**Os02g0690700 protein (Os02g0690700), Oryza sativa [Q6ZGX8]**

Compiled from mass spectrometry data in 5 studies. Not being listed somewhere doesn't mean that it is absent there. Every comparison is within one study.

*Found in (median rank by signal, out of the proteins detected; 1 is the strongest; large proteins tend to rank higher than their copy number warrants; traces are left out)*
* leaf: no. 1600 of 7500 (3 studies, 1500 to 1900)
* seed: no. 1900 of 6000 (1 study)
* shoot: no. 1900 of 4300 (1 study)
* shoot (Oryza sativa with Rhizoctonia solani): no. 2000 of 4300 (1 study)
* seedling: no. 2400 of 4200 (1 study)